## Small molecules in human upper small-intestinal contents sampled by a proximal-opening ingestible capsule (HILIC positive mode)

Healthy adult volunteers swallowed passive sampling capsules a few hours after meals. Each capsule's enteric coating dissolves at a set pH, after which a collapsed bladder expands and draws in a small volume of luminal fluid through a one-way valve. This capsule type has the lowest pH trigger and the thinnest coating, so it opens earliest and samples the proximal small intestine. The capsules were recovered from stool, and the fluid supernatant was profiled for polar metabolites by hydrophilic-interaction LC-MS/MS in positive ion mode.

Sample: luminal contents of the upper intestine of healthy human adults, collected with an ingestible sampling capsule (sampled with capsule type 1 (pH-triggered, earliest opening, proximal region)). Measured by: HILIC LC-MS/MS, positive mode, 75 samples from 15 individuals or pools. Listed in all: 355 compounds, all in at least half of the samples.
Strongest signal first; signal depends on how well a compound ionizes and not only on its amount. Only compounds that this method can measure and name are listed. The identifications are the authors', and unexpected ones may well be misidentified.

1. Choline
2. Creatinine
3. Leucine
4. Creatine
5. Phenylalanine
6. Isoleucine
7. Betaine
8. Cadaverine
9. Glycine
10. N6,N6,N6-Trimethyllysine
11. Valine
12. N8-Acetylspermidine
13. Ile-Ile
14. Histamine
15. 4-Aminobenzoic acid
16. Urocanic acid
17. Carnitine
18. Ile-Pro
19. Putrescine
20. Leu-Pro
21. Nicotinic acid
22. Pantothenic acid
23. Dimethylarginine
24. Pyroglutamic acid
25. CAR 2:0
26. Piperine | seen in 38 of 75
27. Stachydrine
28. Tyrosine
29. LPE 14:0 | seen in 42 of 75
30. Agmatine
31. His-Val
32. Ethanolamine
33. Glycerophosphocholine
34. Phenethylamine
35. Threonyl-Proline
36. Gln-Ala
37. Disaccharide
38. Phe-Val-Lys | seen in 43 of 75
39. Arginyl-alanine
40. Ile-Val-Arg | seen in 46 of 75
41. LPC 18:1 | seen in 50 of 75
42. Theobromine | seen in 73 of 75
43. N-Acetylglucosamine | seen in 74 of 75
44. Asp-Ile
45. Valyl-Threonine
46. Ser-Pro
47. Arg-Val
48. Glycyl-proline
49. N-Methylproline
50. Arg-Leu
51. Asparagine
52. N1-Methyl-4-pyridone-3-carboxamide
53. Leu-Phe
54. Alanyl-lysine
55. Caffeine | seen in 73 of 75
56. Gly-Ile
57. N-alpha-Acetylarginine
58. Arginyl-glycine
59. Thr-Gly
60. Val-Phe
61. Cer 18:1;O2/18:0 | seen in 69 of 75
62. His-Leu
63. Nicotinamide
64. Alanyl-isoleucine
65. Phe-Ile
66. Alanyl-Glutamic acid | seen in 74 of 75
67. gamma-Aminobutyric acid or N-Methylalanine
68. 4-Guanidinobutyric acid
69. N-alpha-Acetylornithine
70. Arg-Phe
71. 7-Methylguanosine | seen in 43 of 75
72. pyroGlu-Pro | seen in 74 of 75
73. Glutamyl-Alanine | seen in 74 of 75
74. Pro-Hyp
75. Tyr-Leu
76. Phe-Arg
77. Ile-Arg
78. Val-Arg
79. Phenylacetaldehyde
80. Thr-Leu
81. Lys-Lys | seen in 44 of 75
82. Gly-Ile-Arg
83. N-Methyllysine
84. Lys-Thr
85. 8-Oxo-2'-deoxyadenosine | seen in 71 of 75
86. N-alpha-Acetyllysine
87. Aspartyl-Leucine
88. N-Carboxyethyl-gamma-aminobutyric acid
89. Thr-Arg
90. Phenylethanolamine
91. Phe-Ala
92. Ile-His
93. Ser-Thr
94. Lys-Phe
95. Cytosine
96. LPE 16:0 | seen in 72 of 75
97. Galactosamine 1-phosphate | seen in 72 of 75
98. N6-Acetyllysine
99. Lys-Asn
100. N-Methylglutamic acid
101. Spermine
102. Prolinamide
103. CAR 4:0
104. Glycyl-Phenylalanine
105. Ala-Phe
106. Nicotinamide riboside | seen in 74 of 75
107. Leu-Gln
108. Thiamine | seen in 71 of 75
109. His-Tyr
110. Lys-Ser | seen in 73 of 75
111. Sphinganine
112. Glu-Val-Lys
113. 1-Methyladenosine | seen in 73 of 75
114. N-Methylthreonine | seen in 74 of 75
115. Pipecolic acid
116. Hexosamine
117. Glu-Tyr
118. trans-Zeatin | seen in 69 of 75
119. Valyl-Methionine
120. Arg-Trp
121. Deoxyguanosine | seen in 67 of 75
122. Ala-Ala-Arg | seen in 71 of 75
123. 4-Acetamidobutyric acid
124. Betonicine
125. Asp-Gly | seen in 73 of 75
126. Lys-Glu
127. N-Methyltyrosine | seen in 73 of 75
128. Trihydroxycholestanoic acid | seen in 60 of 75
129. Thr-Val-Lys | seen in 74 of 75
130. Asparaginyl-arginine | seen in 73 of 75
131. Deoxyadenosine | seen in 66 of 75
132. Ala-Leu-Lys | seen in 74 of 75
133. Riboflavin | seen in 72 of 75
134. Arginyl-glutamine | seen in 72 of 75
135. Ala-Ile-Lys | seen in 72 of 75
136. Leu-Leu-Arg | seen in 70 of 75
137. Maltol
138. Trimethylamine N-oxide | seen in 60 of 75
139. Glu-Leu-Lys
140. His-Phe
141. 2,3,5-Trimethylpyrazine
142. Tyr-Arg | seen in 74 of 75
143. N-Methylhistidine
144. Threonyl-Tryptophan
145. His-Ser | seen in 71 of 75
146. Gly-Leu-Arg | seen in 67 of 75
147. 2-Aminophenol
148. 9-Oxo-10E,12Z-octadecadienoic acid | seen in 73 of 75
149. Indigo | seen in 45 of 75
150. LPE 18:0 | seen in 69 of 75
151. Gln-Asn | seen in 72 of 75
152. 1-Methylxanthine | seen in 67 of 75
153. Lys-Trp
154. 1-Methylhistamine
155. Lys-Tyr | seen in 74 of 75
156. 5-Methylcytosine
157. Galactosamine | seen in 74 of 75
158. Thr-Ile-Lys | seen in 69 of 75
159. Ala-Val-Lys | seen in 69 of 75
160. Leu-Val-Lys | seen in 69 of 75
161. N-Acetylcarnosine | seen in 71 of 75
162. Val-Pro-Leu | seen in 72 of 75
163. Ala-Gly-Lys | seen in 70 of 75
164. CAR 18:1 | seen in 62 of 75
165. 3-Indolemethanol
166. Ile-Met | seen in 74 of 75
167. His-Gln | seen in 73 of 75
168. CAR 16:0 | seen in 62 of 75
169. Mepiquat
170. Phe-Tyr
171. Jasmonic acid
172. Leu-Leu-Lys | seen in 65 of 75
173. Ala-Ala-Lys | seen in 65 of 75
174. Phe-Lys | seen in 74 of 75
175. Asp-Tyr | seen in 70 of 75
176. 5-Methyl-5,6-dihydrouracil
177. His-Met | seen in 73 of 75
178. Ser-Val-Arg | seen in 62 of 75
179. N-Acetylleucine | seen in 74 of 75
180. Leu-Gly-Leu | seen in 74 of 75
181. 2-Butoxypyridine
182. 1-Methylguanosine | seen in 70 of 75
183. Pyridoxine
184. Homocitrulline
185. Gly-Trp | seen in 71 of 75
186. Ser-Ile-Lys
187. Glu-Ala-Lys | seen in 62 of 75
188. 5'-Methylthioadenosine | seen in 58 of 75
189. Gly-Thr-Lys | seen in 70 of 75
190. Gln-Leu-Arg | seen in 63 of 75
191. CAR 8:0
192. Asn-Ser
193. N-Acetyltryptophan | seen in 67 of 75
194. Met-Pro | seen in 69 of 75
195. 1-Methylnicotinamide
196. N-Acetylphenylalanine | seen in 72 of 75
197. Gln-Gly-Lys | seen in 65 of 75
198. CAR 3:0;DC | seen in 73 of 75
199. Ser-Val-Lys | seen in 62 of 75
200. Gln-Tyr | seen in 72 of 75
201. His-Trp | seen in 74 of 75
202. 7-Keto-8-aminopelargonic acid | seen in 74 of 75
203. Arg-Met | seen in 68 of 75
204. Muscarine | seen in 68 of 75
205. Val-Val-Lys | seen in 70 of 75
206. Tyr-Gln
207. Thymine | seen in 67 of 75
208. 5-Acetylamino-6-amino-3-methyluracil | seen in 61 of 75
209. Val-Glu-Lys | seen in 72 of 75
210. Trisaccharide | seen in 65 of 75
211. CAR 4:0;OH
212. 2-Aminopimelic acid
213. CAR 10:0 | seen in 74 of 75
214. CAR 18:2 | seen in 59 of 75
215. 17(18)-Epoxy-5Z,8Z,11Z,14Z-eicosatetraenoic acid | seen in 66 of 75
216. Phe-Gly-Phe
217. Ala-Asp | seen in 68 of 75
218. 3-Pyridinemethanol
219. CAR 12:0 | seen in 71 of 75
220. Thr-Gly-Arg | seen in 62 of 75
221. Trp-Lys | seen in 71 of 75
222. Ala-Val-Arg | seen in 63 of 75
223. N2,N2-Dimethylguanosine | seen in 53 of 75
224. alpha-Ionone | seen in 63 of 75
225. Leu-Val | seen in 74 of 75
226. Ala-Gly-Arg | seen in 60 of 75
227. Ala-Asp-Lys | seen in 74 of 75
228. LPE 18:1 | seen in 67 of 75
229. Ala-Ile-Arg | seen in 59 of 75
230. Tranexamic acid
231. Sugar alcohol | seen in 63 of 75
232. Asn-Ile-Lys | seen in 71 of 75
233. Acetaminophen
234. Tryptophyl-Alanine | seen in 74 of 75
235. CAR 6:0 | seen in 72 of 75
236. Sarcosine
237. Biotin | seen in 73 of 75
238. 12,13-EpOME
239. Gly-Glu-Arg | seen in 68 of 75
240. Aleuritic acid
241. Leu-Ile-Lys | seen in 67 of 75
242. N-Methyltyramine | seen in 74 of 75
243. Ser-Leu-Arg | seen in 63 of 75
244. 2-Hydroxyacetophenone | seen in 60 of 75
245. Ala-Pro-Lys | seen in 66 of 75
246. Retinoic acid
247. Gly-Asn-Lys | seen in 62 of 75
248. Thr-Asp-Lys | seen in 70 of 75
249. 3'-O-Methylcytidine | seen in 46 of 75
250. Dexpanthenol | seen in 74 of 75
251. 4-Amino-1-butanol | seen in 70 of 75
252. Ser-Asp | seen in 64 of 75
253. 4-Aminophenol
254. Ser-Trp | seen in 70 of 75
255. Glu-Ile-Arg | seen in 58 of 75
256. Asp-Met | seen in 71 of 75
257. Thr-Ala-Lys | seen in 59 of 75
258. Asp-Ser | seen in 64 of 75
259. SPH 17:0;O2 | seen in 65 of 75
260. 4-Hydroxymandelonitrile | seen in 65 of 75
261. Asp-His | seen in 62 of 75
262. Gly-Pro-Arg | seen in 71 of 75
263. CAR 14:0 | seen in 63 of 75
264. Gly-Pro-Lys | seen in 65 of 75
265. Phe-Trp | seen in 67 of 75
266. 3-Methylthiopropylamine | seen in 69 of 75
267. Ala-Pro-Arg | seen in 62 of 75
268. Tryptamine | seen in 47 of 75
269. Pyroglutamyl-Met | seen in 72 of 75
270. 4-Methyl-5-thiazoleethanol | seen in 62 of 75
271. Ile-Ala-Lys | seen in 61 of 75
272. N-Methylisoleucine | seen in 57 of 75
273. 2-Hydroxyfluorene | seen in 58 of 75
274. Gly-Asn-Arg | seen in 55 of 75
275. Ala-Glu-Arg | seen in 54 of 75
276. S-Adenosylmethionine | seen in 57 of 75
277. 13-Keto-9Z,11E-octadecadienoic acid
278. Gly-Tyr-Ala | seen in 72 of 75
279. His-Asp | seen in 60 of 75
280. Asn-Thr-Lys | seen in 66 of 75
281. 9(10)-EpOME
282. Met-Lys | seen in 67 of 75
283. Tyr-Tyr | seen in 71 of 75
284. 3-Methylcytidine | seen in 61 of 75
285. Capsaicin
286. N-Acetylgalactosamine | seen in 73 of 75
287. Trp-Phe | seen in 61 of 75
288. Betaine aldehyde | seen in 70 of 75
289. CAR 5:0;OH | seen in 72 of 75
290. Serotonin | seen in 52 of 75
291. Ser-Pro-Lys | seen in 71 of 75
292. Met-Tyr | seen in 72 of 75
293. 2-Acetamido-2-deoxy-3-O-(beta-D-galactopyranosyl)-D-glucopyranose | seen in 53 of 75
294. gamma-Glutamyl-S-allylcysteine | seen in 69 of 75
295. Hordenine | seen in 73 of 75
296. Phytosphingosine | seen in 59 of 75
297. Met-Ile-Arg | seen in 59 of 75
298. Saccharopine | seen in 61 of 75
299. Ser-Pro-Arg | seen in 56 of 75
300. Trp-Gln | seen in 57 of 75
301. Octadecanedioic acid | seen in 47 of 75
302. CAR 18:0 | seen in 68 of 75
303. 3'-O-Methylinosine | seen in 66 of 75
304. S-Allylcysteine | seen in 59 of 75
305. 3-Hydroxyanthranilic acid | seen in 69 of 75
306. Indole-3-carboxaldehyde | seen in 57 of 75
307. 6-Biopterin | seen in 51 of 75
308. Trp-Met | seen in 65 of 75
309. 5-Methylcytidine | seen in 41 of 75
310. N-Acetyllactosamine | seen in 57 of 75
311. Trp-Trp | seen in 53 of 75
312. Blood group A trisaccharide | seen in 39 of 75
313. 7-Methoxycoumarin | seen in 74 of 75
314. PAF C-16 | seen in 41 of 75
315. 1,4-Dihydroxy-2-naphthoic acid | seen in 44 of 75
316. Lactamide | seen in 72 of 75
317. N-Acetylserotonin | seen in 44 of 75
318. Ala-Nle | seen in 54 of 75
319. Dihydrobupropion | seen in 62 of 75
320. Abietic acid | seen in 61 of 75
321. Abscisic acid | seen in 49 of 75
322. S-Succinylcysteine | seen in 50 of 75
323. gamma-Glutamylmethionine | seen in 43 of 75
324. Leucyl-leucine methyl ester | seen in 46 of 75
325. Argininosuccinic acid | seen in 39 of 75
326. Vaccenic acid | seen in 41 of 75
327. MG 18:3 | seen in 44 of 75
328. Allantoic acid | seen in 42 of 75
329. Arg-Lys | seen in 49 of 75
330. Acyclovir | seen in 45 of 75
331. Tetrasaccharide | seen in 39 of 75
332. Cystathionine | seen in 44 of 75
333. MG 18:2 | seen in 54 of 75
334. Lacto-N-triaose | seen in 38 of 75
335. Ser-TriHydroxylated BA | seen in 67 of 75
336. Sulforaphane | seen in 38 of 75
337. Ser-Dihydroxylated BA | seen in 65 of 75
338. Ala-TriHydroxylated BA | seen in 63 of 75
339. Tyr-TriHydroxylated BA | seen in 62 of 75
340. Tyrosocholic acid
341. Asn-TriHydroxylated BA | seen in 66 of 75
342. Arg-Dihydroxylated BA | seen in 51 of 75
343. Phenylalanocholic acid
344. Phe-TriHydroxylated BA | seen in 50 of 75
345. Arg-TriHydroxylated BA | seen in 52 of 75
346. Asn-Dihydroxylated BA | seen in 58 of 75
347. Cys-Dihydroxylated BA | seen in 66 of 75
348. Cys-TriHydroxylated BA | seen in 57 of 75
349. Lys-TriHydroxylated BA | seen in 41 of 75
350. Tyr-Dihydroxylated BA | seen in 44 of 75
351. Gln-Dihydroxylated BA | seen in 50 of 75
352. Glu-Dihydroxylated BA | seen in 41 of 75
353. Phe-Dihydroxylated BA | seen in 40 of 75
354. 2'-O-Methylinosine | seen in 53 of 75
355. Leucholic acid

Free amino acids such as leucine, phenylalanine and isoleucine rank near the top, and many di- and tripeptides (Ile-Ile, Ile-Pro, Leu-Pro) are also prominent, as expected in the lumen where dietary protein is being digested. Dietary compounds such as piperine, theobromine and caffeine are also detected. The 75 samples are repeated capsules from 15 individuals, not 75 separate people.